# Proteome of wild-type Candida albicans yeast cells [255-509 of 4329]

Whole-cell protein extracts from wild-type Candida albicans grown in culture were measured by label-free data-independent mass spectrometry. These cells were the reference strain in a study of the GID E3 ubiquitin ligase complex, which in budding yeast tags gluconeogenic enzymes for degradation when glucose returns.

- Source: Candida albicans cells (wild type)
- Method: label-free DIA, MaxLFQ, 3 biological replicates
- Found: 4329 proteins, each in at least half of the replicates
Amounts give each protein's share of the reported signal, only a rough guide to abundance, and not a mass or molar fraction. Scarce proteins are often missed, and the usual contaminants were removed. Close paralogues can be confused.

255. MIS11 C-1-tetrahydrofolate synthase, cytoplasmic	0.064%
256. RPL22B Large ribosomal subunit protein eL22	0.064%
257. MRT4 Ribosome assembly factor mrt4	0.063%
258. KGD2 dihydrolipoyllysine-residue succinyltransferase	0.063%
259. ARX1 Probable metalloprotease ARX1	0.063%
260. SER33 2-oxoglutarate reductase	0.063%
261. LSP1 Lipid-binding protein	0.063%
262. BAT22 Branched-chain-amino-acid aminotransferase	0.063%
263. PHR2 pH-responsive protein 2	0.062%
264. NOP1 rRNA 2'-O-methyltransferase fibrillarin	0.062%
265. CYT1 Cytochrome b-c1 complex catalytic subunit, mitochondrial	0.062%
266. ILS1 Isoleucine--tRNA ligase, cytoplasmic	0.061%
267. THS1 Threonine--tRNA ligase, cytoplasmic	0.061%
268. YTM1 Ribosome biogenesis protein YTM1	0.061%
269. KGD1 2-oxoglutarate dehydrogenase, mitochondrial	0.06%
270. COX9 Cytochrome c oxidase subunit 9, mitochondrial	0.06%
271. CAALFM_C208160CA Protein YOP1	0.06%
272. SES1 Serine--tRNA ligase, cytoplasmic	0.059%
273. ARO8 aromatic-amino-acid transaminase	0.058%
274. RPT4 Proteasome regulatory particle base subunit	0.058%
275. CAALFM_C400330CA ATP synthase F(0) complex subunit e, mitochondrial	0.058%
276. ALA1 Alanine--tRNA ligase	0.057%
277. CYC1 Cytochrome c	0.057%
278. HHO1 Histone H1	0.057%
279. CAALFM_C703660CA proline--tRNA ligase	0.057%
280. LYS9 Saccharopine dehydrogenase [NADP(+), L-glutamate-forming]	0.056%
281. DUG1 Cys-Gly metallodipeptidase DUG1	0.056%
282. TIM44 Mitochondrial import inner membrane translocase subunit TIM44	0.055%
283. TRR1 Thioredoxin reductase	0.055%
284. GUS1 glutamate--tRNA ligase	0.055%
285. LSC1 Succinate--CoA ligase [ADP-forming] subunit alpha, mitochondrial	0.054%
286. CLC1 Clathrin light chain	0.054%
287. CAALFM_C201690WA Uncharacterized protein	0.054%
288. ATP14 F1F0 ATP synthase subunit h	0.054%
289. CAALFM_C404800WA Reticulon-like protein	0.054%
290. YCP4 NAD(P)H quinone oxidoreductase YCP4	0.054%
291. RLI1 Translation initiation factor RLI1	0.054%
292. GUA1 GMP synthase [glutamine-hydrolyzing]	0.053%
293. RBP1 FK506-binding protein 1	0.053%
294. HSP21 Small heat shock protein 21	0.053%
295. TRP4 Anthranilate phosphoribosyltransferase	0.053%
296. FUM12 fumarate hydratase	0.053%
297. TOM70 Protein channel	0.052%
298. PYC2 Pyruvate carboxylase	0.052%
299. GCD11 Eukaryotic translation initiation factor 2 subunit gamma	0.052%
300. MES1 methionine--tRNA ligase	0.051%
301. RPL37B Large ribosomal subunit protein eL37	0.051%
302. APE2 Aminopeptidase 2	0.051%
303. URA2 Pyrimidine-specific carbamoyl phosphate synthase-aspartate carbamoyl transferase	0.05%
304. LYS12 homoisocitrate dehydrogenase	0.05%
305. ERG20 Farnesyl pyrophosphate synthase	0.049%
306. HMO1 Transcriptional regulator HMO1	0.049%
307. VMA2 V-type proton ATPase subunit B	0.049%
308. CAALFM_C301610WA NAD-dependent epimerase/dehydratase domain-containing protein	0.049%
309. CCT5 T-complex protein 1 subunit epsilon	0.049%
310. CAALFM_C604250WA Cytochrome c oxidase subunit	0.048%
311. RPN8 26S proteasome regulatory subunit RPN8	0.048%
312. HCR1 Eukaryotic translation initiation factor 3 subunit J	0.048%
313. MTS1 Sphingolipid C9-methyltransferase	0.048%
314. HOM6 Homoserine dehydrogenase	0.048%
315. TOM40 Translocase of outer membrane 40 kDa subunit	0.047%
316. ACC1 Acetyl-CoA carboxylase	0.047%
317. ERF1 Translation termination factor eRF1	0.047%
318. DHH1 ATP-dependent RNA helicase DHH1	0.047%
319. ATP16 ATP synthase subunit delta, mitochondrial	0.047%
320. AYR2 Ayr2p	0.047%
321. DED81 asparagine--tRNA ligase	0.047%
322. ILV2 Acetolactate synthase	0.047%
323. PST3 NAD(P)H quinone oxidoreductase PST3	0.047%
324. FPR3 FK506-binding protein 3	0.046%
325. CAALFM_C207190CA Mitochondrial nucleoid protein	0.046%
326. SHM1 Serine hydroxymethyltransferase	0.046%
327. VAS1 valine--tRNA ligase	0.046%
328. CAALFM_CR04300WA tRNA (Cytosine-5-)-methyltransferase	0.046%
329. MBF1 Multiprotein-bridging factor 1	0.046%
330. CAALFM_CR04170WA Nucleolar protein 2	0.045%
331. CAALFM_C402780WA T-complex protein 1 subunit delta	0.045%
332. MLC1 Mlc1p	0.045%
333. RPN2 26S proteasome regulatory subunit RPN2	0.044%
334. CAALFM_CR09240CA Protein PBDC1 homolog	0.044%
335. RRS1 Ribosome biogenesis regulatory protein	0.044%
336. SHM2 Serine hydroxymethyltransferase, cytosolic	0.044%
337. TIF34 Eukaryotic translation initiation factor 3 subunit I	0.044%
338. CAALFM_C207550WA Uncharacterized protein	0.044%
339. CAALFM_C304590WA RNA-binding protein	0.044%
340. CAALFM_C209970CA Glucosamine/galactosamine-6-phosphate isomerase domain-containing protein	0.044%
341. GUK1 Guanylate kinase	0.043%
342. ADE6 Phosphoribosylformylglycinamidine synthase	0.043%
343. MAM33 Mam33p	0.043%
344. DPS1-1 Aspartate--tRNA ligase, cytoplasmic	0.043%
345. CAALFM_C101530CA arginine--tRNA ligase	0.043%
346. CAALFM_C603130WA Uncharacterized protein	0.043%
347. COR1 Cytochrome b-c1 complex reductase subunit, mitochondrial	0.042%
348. QCR10 Cytochrome b-c1 complex subunit 10, mitochondrial	0.042%
349. SER1 Phosphoserine aminotransferase	0.042%
350. MVD Diphosphomevalonate decarboxylase	0.042%
351. RBK1 Ribokinase	0.042%
352. FRS1 Phenylalanine--tRNA ligase beta subunit	0.042%
353. CAALFM_C204170CA Uncharacterized protein	0.042%
354. MEU1 S-methyl-5'-thioadenosine phosphorylase	0.041%
355. COX13 Cytochrome c oxidase subunit	0.041%
356. HPT1 Hypoxanthine phosphoribosyltransferase	0.041%
357. ATP17 F1F0 ATP synthase subunit f	0.041%
358. MEF1 Elongation factor G, mitochondrial	0.04%
359. CRD2 Crd2p	0.04%
360. PPR4 Mitochondrial 15S rRNA processing factor CCM1	0.04%
361. FAA4 Long-chain fatty acid-CoA ligase	0.04%
362. TYS1 Tyrosine--tRNA ligase	0.039%
363. GPD1 Glycerol-3-phosphate dehydrogenase [NAD(+)]	0.039%
364. CAALFM_C101010WA NADH dehydrogenase [ubiquinone] iron-sulfur protein 4, mitochondrial	0.039%
365. GLN4 glutamine--tRNA ligase	0.039%
366. GLN1 Glutamine synthetase	0.039%
367. SPF1 Ion-transporting P-type ATPase	0.039%
368. CDC12 Septin	0.039%
369. HIS1 ATP phosphoribosyltransferase	0.039%
370. XYL2 L-iditol 2-dehydrogenase	0.039%
371. ARO2 Chorismate synthase	0.039%
372. ADO1 Adenosine kinase	0.038%
373. YRB1 Ran GTPase-binding protein	0.038%
374. NIP1 Eukaryotic translation initiation factor 3 subunit C	0.038%
375. BFR1 Bfr1p	0.038%
376. NAT10 RNA cytidine acetyltransferase	0.038%
377. SOD3 Superoxide dismutase	0.038%
378. IFR2 Ifr2p	0.038%
379. APT1 Adenine phosphoribosyltransferase	0.038%
380. ILV3 dihydroxy-acid dehydratase	0.037%
381. SAR1 Small COPII coat GTPase SAR1	0.037%
382. ATP20 F1F0 ATP synthase subunit g	0.037%
383. SEC63 Protein-transporting protein	0.037%
384. PHO88 Pho88p	0.037%
385. CAALFM_C503700CA/DPH5 Diphthine methyl ester synthase 2	0.037%
386. SPE3 Spermidine synthase	0.037%
387. TIF5 Translation initiation factor eIF5	0.037%
388. CAALFM_CR09800CA U3 small nucleolar RNA-associated protein 14	0.037%
389. ILV6 Acetolactate synthase regulatory subunit	0.037%
390. CAALFM_C303340CA NADH dehydrogenase [ubiquinone] iron-sulfur protein 5	0.037%
391. CCT3 T-complex protein 1 subunit gamma	0.037%
392. POL30 DNA sliding clamp PCNA	0.036%
393. STT4 1-phosphatidylinositol 4-kinase	0.036%
394. HSP70 Heat shock protein HSP70	0.036%
395. SNZ1 pyridoxal 5'-phosphate synthase (glutamine hydrolyzing)	0.036%
396. COX6 Cytochrome c oxidase subunit 6, mitochondrial	0.036%
397. CAALFM_C200400CA Uncharacterized protein	0.036%
398. CAALFM_C601560WA Uncharacterized protein	0.036%
399. TPD3 Protein phosphatase 2A structural subunit	0.036%
400. CAALFM_CR00570WA Trans-hexaprenyltranstransferase	0.036%
401. HSP104 Chaperone ATPase	0.035%
402. YPP1 Cargo-transport protein YPP1	0.035%
403. CAALFM_C502660CA JAB1/MPN/MOV34 metalloenzyme domain-containing protein	0.035%
404. ZWF1 Glucose-6-phosphate 1-dehydrogenase	0.035%
405. CAALFM_C102650WA Uncharacterized protein	0.035%
406. NUC2 Nuc2p	0.035%
407. ELF1 Elf1p	0.035%
408. DBP2 ATP-dependent RNA helicase DBP2	0.035%
409. CAALFM_C501230CA Glucose-6-phosphate 1-epimerase	0.035%
410. CAALFM_C306160CA/NSA2 Ribosome biogenesis protein C3_06160C_A	0.034%
411. CAALFM_C203560CA Large ribosomal subunit protein mL38	0.034%
412. CAALFM_C210050WA ubiquitinyl hydrolase 1	0.034%
413. NDE1 NADH:ubiquinone reductase (non-electrogenic)	0.034%
414. CLU1 Clustered mitochondria protein homolog	0.034%
415. CAALFM_C108110WA TOG domain-containing protein	0.034%
416. ENT3 Ent3p	0.034%
417. ERG4 Delta(24(24(1)))-sterol reductase	0.034%
418. CCT6 T-complex protein 1 subunit zeta	0.034%
419. NOG1 Nucleolar GTP-binding protein 1	0.034%
420. NDH51 NADH dehydrogenase [ubiquinone] flavoprotein 1, mitochondrial	0.033%
421. CAALFM_C301720CA Coatomer subunit alpha	0.033%
422. CAALFM_C701160CA Ribosomal protein/NADH dehydrogenase domain-containing protein	0.033%
423. RIP1 Cytochrome b-c1 complex subunit Rieske, mitochondrial	0.033%
424. CAALFM_C302190CA NADH dehydrogenase [ubiquinone] 1 alpha subcomplex subunit	0.033%
425. CTF5 Ctf5p	0.033%
426. PMI1 Mannose-6-phosphate isomerase	0.033%
427. NPL3 mRNA-binding protein	0.033%
428. RNR1 Ribonucleoside-diphosphate reductase	0.033%
429. MET18 MMS19 nucleotide excision repair protein	0.033%
430. PGA45 Predicted GPI-anchored protein 45	0.033%
431. CAALFM_C500030WA Mitochondrial 54S ribosomal protein MRPL1	0.033%
432. DRG1 GTP-binding protein	0.033%
433. URA7 CTP synthase	0.033%
434. CAALFM_C102290CA ATP synthase complex assembly protein	0.033%
435. RCT1 Rct1p	0.032%
436. NOP7 Pescadillo homolog	0.032%
437. NUO2 NADH-ubiquinone oxidoreductase subunit NUO2	0.032%
438. GCN1 Gcn1p	0.032%
439. CAALFM_C102240WA Importin-95	0.032%
440. SHE3 SWI5-dependent HO expression protein 3	0.032%
441. YHM1 Mitochondrial thiamine pyrophosphate carrier 1	0.032%
442. CAF20 Cap-associated protein CAF20	0.032%
443. AAT1 Aspartate transaminase	0.032%
444. RPO41 DNA-directed RNA polymerase	0.031%
445. GLC7 Serine/threonine-protein phosphatase	0.031%
446. ALI1 NADH dehydrogenase [ubiquinone] iron-sulfur protein 3, mitochondrial	0.031%
447. COX2 Cytochrome c oxidase subunit 2	0.031%
448. CAALFM_C112280CA Large ribosomal subunit protein mL50	0.031%
449. CAALFM_C401840CA Dienelactone hydrolase domain-containing protein	0.031%
450. ADE5:7 Bifunctional aminoimidazole ribotide synthase/glycinamide ribotide synthase	0.031%
451. FUN12 Eukaryotic translation initiation factor 5B	0.03%
452. CAALFM_C602330WA Uncharacterized protein	0.03%
453. CCT2 CCT-beta	0.03%
454. CIC1 Cic1p	0.03%
455. LSM1 U6 snRNA-associated Sm-like protein LSm1	0.03%
456. SUI3 Translation initiation factor eIF2 subunit beta	0.03%
457. MGE1 GrpE protein homolog	0.03%
458. MCI4 NADH dehydrogenase [ubiquinone] 1 alpha subcomplex subunit MCI4	0.03%
459. PAC1 Nuclear distribution protein PAC1	0.03%
460. ERG9 Squalene synthase ERG9	0.03%
461. HIS7 Imidazole glycerol phosphate synthase hisHF	0.03%
462. SGT2 Sgt2p	0.029%
463. SPE1 Ornithine decarboxylase	0.029%
464. CAALFM_CR06530WA Programmed cell death protein 5	0.029%
465. PRT1 Eukaryotic translation initiation factor 3 subunit B	0.029%
466. LIA1 Deoxyhypusine hydroxylase	0.029%
467. NOC2 mRNA-binding ribosome synthesis protein	0.029%
468. ARC1 Arc1p	0.029%
469. GPD2 Glycerol-3-phosphate dehydrogenase [NAD(+)] 2	0.029%
470. NFS1 Cysteine desulfurase, mitochondrial	0.029%
471. CHC1 Clathrin heavy chain	0.029%
472. SUR7 Protein SUR7	0.028%
473. RCL1 rRNA-processing endoribonuclease	0.028%
474. RFA1 Replication protein A subunit	0.028%
475. CYS3 cystathionine gamma-lyase	0.028%
476. SAC6 Fimbrin	0.028%
477. TFP1 V-type proton ATPase catalytic subunit A	0.028%
478. CAALFM_C104360CA ATPase inhibitor, mitochondrial	0.028%
479. RPT6 26S proteasome regulatory subunit 8 homolog	0.028%
480. VMA4 H(+)-transporting V1 sector ATPase subunit E	0.028%
481. CAALFM_C703800WA Protein RER1	0.028%
482. NOP15 rRNA-binding ribosome biosynthesis protein	0.027%
483. TIF4631 Translation initiation factor eIF4G	0.027%
484. CAALFM_C207630CA Ribosome maturation protein SDO1/SBDS N-terminal domain-containing protein	0.027%
485. CAALFM_C701030CA mRNA-binding protein	0.027%
486. VPS1 Vacuolar protein sorting-associated protein 1	0.027%
487. RVS161 Regulator of cytoskeleton and endocytosis RVS161	0.027%
488. PUP3 Proteasome subunit beta	0.027%
489. RHR2 Glycerol-1-phosphatase	0.027%
490. ENP1 SnoRNA-binding rRNA-processing protein	0.027%
491. DEF1 RNA polymerase II degradation factor 1	0.027%
492. CAALFM_C700430WA ferric-chelate reductase (NADPH)	0.027%
493. SVF1 Ceramide-binding protein SVF1	0.027%
494. CAALFM_C302180CA Deoxyhypusine synthase	0.027%
495. PAM18 Mitochondrial import inner membrane translocase subunit TIM14	0.027%
496. FTR2 Ftr2p	0.027%
497. CAALFM_C500820WA Large ribosomal subunit protein mL46	0.027%
498. CAALFM_C202540WA rRNA biogenesis protein RRP5	0.026%
499. CAALFM_C503000CA WD40 repeat-like protein	0.026%
500. CAALFM_CR09330CA Uncharacterized protein	0.026%
501. CAALFM_C105670WA Peptide hydrolase	0.026%
502. PR26 26S proteasome regulatory subunit 6B homolog	0.026%
503. CAALFM_CR07020WA Thiosulfate sulfurtransferase	0.026%
504. RVB1 RuvB-like helicase 1	0.026%
505. PCK1 Phosphoenolpyruvate carboxykinase (ATP)	0.026%
506. ERG11 Lanosterol 14-alpha demethylase	0.026%
507. ACH1 Acetyl-CoA hydrolase	0.026%
508. CAALFM_CR10830CA Mitochondrial 54S ribosomal protein YmL25	0.026%
509. GSC1 1,3-beta-glucan synthase	0.026%